LIM domain-containing protein 1 (LIMD1), Homo sapiens (entries 1 to 256 of 513)

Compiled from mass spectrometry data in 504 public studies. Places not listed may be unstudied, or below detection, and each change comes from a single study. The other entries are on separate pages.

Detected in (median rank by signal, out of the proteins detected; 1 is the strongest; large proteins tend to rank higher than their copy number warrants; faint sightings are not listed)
NCI-H929 cells  #780 of 8500 (1 study)
LS174T cells  #710 of 6000 (1 study)
JJN-3 cells  #1000 of 8400 (1 study)
SK-MEL-28 cells  #1200 of 11000 (1 study)
1321N1 cells  #1500 of 11000 (1 study)
OPM-2 cells  #1500 of 8100 (1 study)
MRC-5 cells  #1400 of 5900 (1 study)
MRC-5 cells (Homo sapiens with Simian adenovirus Y25 with Severe acute respiratory syndrome coronavirus 2)  #1500 of 5900 (1 study)
giant cell tumor of bone cells  #1700 of 7000 (1 study)
UPMM3 cells  #1100 of 3200 (1 study)
bone marrow mesenchymal stem cells  #1700 of 7100 (1 study)
MM.1S cells  #1700 of 5600 (8 studies, middle half 1600 to 2000)
iPSC-derived retinal pigment epithelium  #2000 of 7600 (1 study)
fibroblasts (Homo sapiens with Murine respirovirus)  #2000 of 7300 (1 study)
pleura  #1800 of 5500 (1 study)
SU-DIPGXIII cells  #1200 of 2600 (1 study)
LM2 cells  #2100 of 7400 (1 study)
A549-hACE2 cells  #2100 of 6700 (1 study)
A549-hACE2 cells (Homo sapiens with Severe acute respiratory syndrome coronavirus 2)  #2100 of 6700 (1 study)
KMS-34 cells  #1700 of 4700 (1 study)
germinal vesicle oocytes  #2000 of 6000 (1 study)
UPMM2 cells  #1400 of 3000 (1 study)
AMO-1 cells  #1900 of 5300 (1 study)
MDA-MB-468 cells  #2700 of 11000 (1 study)
HUVEC-CS cells  #2000 of 5900 (1 study)
mesenchymal stem cells  #2200 of 6900 (2 studies, 2200 to 2300)
2-cell embryo  #2100 of 6100 (1 study)
HCCLM3 cells  #2100 of 5800 (1 study)
monocytes  #1700 of 3900 (1 study)
thoracic aorta  #2300 of 6800 (1 study)
GAMG cells  #2300 of 7000 (2 studies, 2200 to 2500)
pancreas  #2200 of 6200 (1 study)
CD34+ hematopoietic stem/progenitor cells  #2400 of 7000 (1 study)
osteosarcoma cells  #2400 of 7100 (1 study)
LP-1 cells  #2600 of 8100 (1 study)
lung  #2000 of 4700 (7 studies, 610 to 4800)
THP-1 macrophages (Homo sapiens with Vaccinia virus)  #2500 of 7200 (1 study)
hTERT RPE-1 cells  #2500 of 7100 (3 studies, 1400 to 3400)
DKFZ-BT40 cells  #2200 of 5600 (1 study)
prostate tumor orthograft (Homo sapiens with Mus musculus)  #1600 of 3000 (1 study)
platelets  #1800 of 3500 (4 studies, 1200 to 1800)
blood platelets  #1800 of 3700 (2 studies, 1700 to 2000)
fibroblasts  #2500 of 7000 (2 studies, 2000 to 3100)
LS180 cells  #3200 of 11000 (1 study)
skin-derived mast cells  #1900 of 4100 (1 study)
bone marrow plasma cells  #2200 of 4900 (2 studies, 1700 to 2700)
BeWo b30 cells  #2000 of 4000 (1 study)
luminal progenitor cells  #2400 of 5800 (1 study)
KBM-7 cells  #2800 of 7500 (1 study)
MEL202 R625G-DEG cells  #2800 of 7900 (1 study)
LX-2 cells  #2800 of 7300 (2 studies, 2100 to 3400)
RCC4 cells  #2600 of 6300 (1 study)
K029A cells  #2700 of 6600 (1 study)
Patu-T cells  #1700 of 2800 (1 study)
BT40 cells  #2300 of 4600 (1 study)
colon organoids  #2900 of 7500 (1 study)
granulosa cells  #2000 of 3700 (2 studies, 1800 to 2200)
RC-K8 cells  #3000 of 7800 (1 study)
JeKo-1 cells  #2500 of 5500 (1 study)
A549-ACE2 cells  #2500 of 5700 (1 study)
A549-ACE2 cells (Homo sapiens with Severe acute respiratory syndrome-related coronavirus)  #2600 of 5700 (1 study)
patient-derived glioblastoma cells  #2200 of 4100 (1 study)
A549 cells  #2800 of 6900 (19 studies, middle half 2500 to 4100)
SNU-423 cells  #2800 of 6600 (1 study)
brain microvascular endothelial cells  #2500 of 5300 (3 studies, 2100 to 3300)
OCI-AML5 cells  #2600 of 5900 (1 study)
D283 Med cells  #3400 of 9600 (1 study)
gastric cancer cell lines  #3000 of 7500 (1 study)
kidney tubular epithelial cells  #3300 of 9200 (1 study)
PC-3 cells  #2900 of 6900 (7 studies, 1600 to 3700)
GP2d cells  #2700 of 6200 (1 study)
osteoblasts  #2900 of 7100 (1 study)
MDA-MB-231 cells  #2700 of 6200 (17 studies, middle half 2300 to 3200)
prostate cancer organoids  #2900 of 7100 (1 study)
HBEC3-KT cells  #2400 of 4600 (1 study)
dental pulp stem cells  #2300 of 4400 (1 study)
coronary artery smooth muscle cells  #2200 of 4000 (1 study)
NALM-6 cells  #3200 of 8100 (1 study)
femoral artery  #2100 of 3600 (1 study)
pancreatic cancer cell lines  #2100 of 3500 (1 study)
A2780 cells  #3100 of 7600 (2 studies, 2300 to 3900)
blastocyst  #2700 of 5800 (1 study)
glioma stem cells  #3300 of 8500 (2 studies, 2700 to 3900)
PANC-1 cells  #3000 of 7200 (4 studies, 2900 to 3600)
SCC13 cells  #2400 of 4400 (1 study)
BJ-5ta cells  #2900 of 6400 (1 study)
iPSC-derived macrophages  #3100 of 7200 (2 studies, 2700 to 3400)
A375 cells  #3400 of 9000 (1 study)
spleen  #2100 of 3200 (1 study)
SaOS-2 cells  #3000 of 7000 (1 study)
lymphoma cell lines  #3500 of 9100 (1 study)
A549 cells (Homo sapiens with Simian adenovirus Y25 with Severe acute respiratory syndrome coronavirus 2)  #2900 of 6400 (1 study)
iPSC-derived microglia  #3000 of 6700 (2 studies, 2100 to 3800)
RS4;11 cells  #2800 of 5800 (1 study)
WM239A cells  #3100 of 7200 (1 study)
LNCaP cells  #3000 of 6600 (3 studies, 2900 to 3900)
HMy2.C1R cells  #3300 of 7700 (1 study)
THP-1 macrophages  #2900 of 6300 (2 studies, 2300 to 3600)
lentoid bodies  #3500 of 8700 (1 study)
colon goblet cells  #3100 of 6800 (1 study)
SD-1 cells  #2800 of 5700 (1 study)
KG-1 cells  #2900 of 6000 (1 study)
EA.hy926 cells  #3300 of 7900 (2 studies, 1200 to 5500)
pericytes (Homo sapiens with Human immunodeficiency virus 1 with Severe acute respiratory syndrome coronavirus 2)  #3000 of 6500 (1 study)
UM-UC-3 cells  #2700 of 5200 (1 study)
iPSC-derived midbrain progenitor cells  #3100 of 6700 (1 study)
LM3 cells  #2800 of 5300 (1 study)
pericytes (Homo sapiens with Severe acute respiratory syndrome coronavirus 2)  #3100 of 6500 (1 study)
SNU-C5 cells (Homo sapiens with Escherichia coli)  #3600 of 9100 (1 study)
ARPE-19 cells  #3100 of 6600 (2 studies, 2800 to 3400)
KG-1a cells  #3000 of 6000 (1 study)
RKO cells  #3200 of 7100 (4 studies, 2700 to 4800)
U2OS cells  #3300 of 7500 (6 studies, 2400 to 5200)
BLM cells  #3400 of 7700 (1 study)
enteroids  #3100 of 6300 (1 study)
cancer cell lines  #3200 of 6900 (2 studies, 2700 to 3800)
HCT116 cells  #3100 of 6500 (16 studies, middle half 2800 to 3400)
liver spheroids  #3000 of 5900 (1 study)
SNU-C5 cells  #3500 of 8000 (1 study)
embryoid bodies  #3300 of 7200 (1 study)
foreskin fibroblasts  #3300 of 7200 (1 study)
Mono-Mac-6 cells  #3000 of 6000 (1 study)
peripheral blood mononuclear cells  #3000 of 6100 (4 studies, 2500 to 3400)
left ventricle  #3100 of 6200 (3 studies, 3100 to 3500)
U1 cells (Homo sapiens with Human immunodeficiency virus 1)  #3200 of 6400 (1 study)
DKFZ-BT66 cells  #3000 of 5700 (1 study)
Flp-In T-REx 293 cells  #3600 of 8300 (1 study)
dermal microvascular endothelial cells  #3200 of 6700 (2 studies, 2400 to 4100)
NCI-H660 cells  #3800 of 9500 (1 study)
colon  #3000 of 5800 (2 studies, 2200 to 3800)
HEK293T cells  #3000 of 5700 (30 studies, middle half 2300 to 3900)
22Rv1 cells  #2900 of 5200 (7 studies, 1500 to 3600)
LNCaP AI cells  #3200 of 6700 (1 study)
NCI-H1568 cells  #3400 of 7200 (1 study)
SEM cells  #3600 of 8100 (1 study)
QBI-293 cells  #3300 of 7000 (1 study)
monocyte-derived mature dendritic cells  #2500 of 3800 (1 study)
HAP1 cells  #3400 of 7100 (9 studies, middle half 3100 to 3900)
PL-21 cells  #3000 of 5700 (1 study)
SW620 cells  #3600 of 7900 (1 study)
SUM159PT cells  #3200 of 6400 (3 studies, 2400 to 3300)
kidney tubules  #2800 of 5000 (1 study)
BT-20 cells  #3600 of 8100 (1 study)
retinal pigment epithelium  #3400 of 7100 (1 study)
OV81.2 cells  #3400 of 7200 (1 study)
colorectal adenoma  #3200 of 6300 (2 studies, 3000 to 3400)
OCI-AML3 cells  #2900 of 5200 (2 studies, 2700 to 3100)
cultured breast cell line  #3400 of 6900 (1 study)
1BR3-hTERT cells  #3500 of 7400 (1 study)
K562 cells  #3500 of 7200 (12 studies, middle half 2900 to 3800)
RH36 cells  #2700 of 4300 (1 study)
mobilized peripheral blood CD34+ cells  #3800 of 8300 (1 study)
AML cells  #3100 of 5700 (2 studies, 3000 to 3200)
HFFF2 cells  #3400 of 6700 (1 study)
ME-1 cells  #3200 of 5800 (1 study)
skin fibroblasts  #3000 of 5100 (4 studies, 1900 to 4000)
tumor  #3300 of 6200 (1 study)
bronchial epithelial cells  #3100 of 5500 (1 study)
kidney tubulointerstitium  #3500 of 6800 (1 study)
Hep3B2.1-7 cells  #3400 of 6600 (1 study)
monocyte-derived macrophages  #3200 of 5700 (3 studies, 3000 to 3200)
bronchial epithelial cells (Homo sapiens with Severe acute respiratory syndrome-related coronavirus)  #3100 of 5400 (1 study)
A549-ACE2 cells (Homo sapiens with Severe acute respiratory syndrome coronavirus 2)  #3300 of 6000 (2 studies, 2600 to 3900)
HPAC cells  #3300 of 6100 (1 study)
ovarian clear cell carcinoma cells  #3300 of 6100 (1 study)
VCaP cells  #3300 of 6300 (2 studies, 2700 to 4000)
A549 cells (Homo sapiens with Influenza A virus)  #3600 of 7100 (4 studies, 3000 to 4600)
monocyte-derived mature dendritic cells (Homo sapiens with Human alphaherpesvirus 1)  #2600 of 3900 (1 study)
DLD-1 cells  #4000 of 8900 (3 studies, 3600 to 4400)
NB4 cells  #3300 of 6000 (1 study)
microglia  #3600 of 7200 (1 study)
fibroblasts (Homo sapiens with Human betaherpesvirus 5)  #3500 of 6900 (1 study)
MOLT-4 cells  #3200 of 5600 (2 studies, 2500 to 3900)
IMR-90 cells  #3700 of 7500 (1 study)
leukemic stem/progenitor cells  #3800 of 7800 (1 study)
U-87 MG cells  #3800 of 7900 (2 studies, 2800 to 4800)
OCI-AML2 cells  #3300 of 6100 (1 study)
cancer-associated fibroblasts  #3500 of 6700 (2 studies, 3300 to 3700)
MM6 cells  #3300 of 5900 (1 study)
transplanted colon organoids  #3000 of 4700 (1 study)
HaCaT cells  #3900 of 8400 (3 studies, 3800 to 6100)
endometrium  #2700 of 4000 (1 study)
Flp-In 293 cells  #3800 of 7700 (1 study)
colorectal cancer organoid cells  #3000 of 4700 (2 studies, 1800 to 4100)
bronchial epithelial cells (Homo sapiens with Severe acute respiratory syndrome coronavirus 2)  #3200 of 5400 (1 study)
synovial fibroblasts  #3300 of 6000 (1 study)
liver  #3400 of 6000 (6 studies, 2900 to 4700)
HEK293 cells  #3700 of 7100 (24 studies, middle half 2700 to 4200)
TIG-3 cells  #3500 of 6700 (1 study)
induced pluripotent stem cells  #3800 of 7800 (11 studies, middle half 3300 to 4900)
pericytes  #3500 of 6500 (1 study)
T24 cells  #3800 of 7700 (2 studies, 3700 to 3900)
H4 cells  #3100 of 5100 (1 study)
HFFF-TERT fibroblasts (Homo sapiens with Human betaherpesvirus 5)  #3600 of 7000 (2 studies, 3400 to 3900)
Jurkat cells  #3800 of 7500 (8 studies, middle half 3300 to 4600)
U937 cells  #3400 of 6100 (4 studies, 3100 to 3700)
Kasumi-1 cells  #2900 of 4500 (3 studies, 2000 to 3000)
T cells  #3100 of 4900 (2 studies, 2500 to 3700)
melanoma  #3800 of 7300 (1 study)
SET-2 cells  #3400 of 5900 (1 study)
H460 cells  #3600 of 6500 (1 study)
breast  #3800 of 7300 (1 study)
Huh7 cells  #3900 of 7700 (6 studies, 2400 to 4500)
SIG-M5 cells  #3400 of 5800 (1 study)
EOL-1 cells  #3400 of 5900 (1 study)
SNU-387 cells  #3500 of 6300 (2 studies, 2400 to 4700)
right atrium  #3200 of 5200 (2 studies, 2900 to 3600)
lung adenocarcinoma cells  #3800 of 7100 (2 studies, 2900 to 4700)
OECM-1 cells  #3600 of 6700 (1 study)
SKM-1 cells  #3500 of 6000 (1 study)
kidney  #3000 of 4500 (1 study)
metastatic pancreatic ductal adenocarcinoma tumor  #3700 of 7000 (1 study)
A549 cells (Homo sapiens with Severe acute respiratory syndrome coronavirus 2)  #3300 of 5500 (2 studies, 2400 to 4300)
HFFF-TERT fibroblasts (Homo sapiens with human cytomegalovirus)  #3400 of 5800 (1 study)
PLB-985 cells  #3500 of 5900 (1 study)
HT-1080 cells  #4100 of 8200 (3 studies, 2700 to 4700)
tumor pericytes  #3400 of 5600 (1 study)
OCI-Ly1 cells  #4100 of 7900 (1 study)
THP-1 cells  #3600 of 6100 (5 studies, 2600 to 4200)
Huh7 cells (Homo sapiens with MERS coronavirus)  #3800 of 6900 (1 study)
colorectal tumor  #4600 of 10000 (1 study)
hepatocytes  #3200 of 4800 (2 studies, 3000 to 3400)
colon cancer cells  #3600 of 6100 (1 study)
MD55A3 cells  #4100 of 7700 (1 study)
HEK293T cells (Homo sapiens with Severe acute respiratory syndrome coronavirus 2)  #3400 of 5200 (1 study)
aortic smooth muscle cells  #3400 of 5300 (1 study)
MV4-11 cells  #4000 of 7400 (3 studies, 3700 to 5100)
NT2-D1 cells  #3200 of 4800 (1 study)
HL-60 cells  #3500 of 5500 (2 studies, 3200 to 3800)
lung microvascular endothelial cells  #3200 of 4600 (1 study)
synovial membrane  #3900 of 7000 (1 study)
left atrium  #3400 of 5300 (1 study)
embryonic stem cells  #4200 of 8100 (4 studies, 3200 to 5600)
low-grade serous ovarian carcinoma cell lines  #3500 of 5500 (1 study)
N/TERT keratinocytes  #3300 of 4700 (1 study)
ML-2 cells  #3700 of 5800 (1 study)
HUVEC  #4500 of 8500 (3 studies, 4200 to 4900)
intestinal epithelial cell monolayers  #3600 of 5500 (1 study)
SW480 cells  #4400 of 8200 (4 studies, 2600 to 5500)
RPMI-8226 cells  #3800 of 6200 (2 studies, 3200 to 4500)
mesangial cells  #4000 of 6800 (1 study)
placenta barrier model  #4200 of 7200 (1 study)
endothelial colony forming cells  #4500 of 8300 (1 study)
iPSC-derived astrocytes (Homo sapiens with JC polyomavirus)  #4300 of 7600 (1 study)
MFM223 and MDA-MB-231 cells  #4100 of 6900 (1 study)
esophagus  #3800 of 6000 (1 study)
lung endothelial cells  #4500 of 8500 (1 study)
NB1 cells  #4500 of 8300 (2 studies, 4000 to 5100)
NCI-H2030 cells  #3700 of 5600 (2 studies, 3300 to 4100)
aortic endothelial cells  #4600 of 8600 (1 study)
trophectoderm-like cells  #4600 of 8600 (1 study)
OV231 cells  #4200 of 7200 (1 study)
kidney endothelial cells  #4600 of 8500 (1 study)
cultured cancer cells  #4600 of 8300 (1 study)
A-498 cells  #4300 of 7400 (1 study)
lung tumor  #4100 of 6600 (3 studies, 3000 to 4100)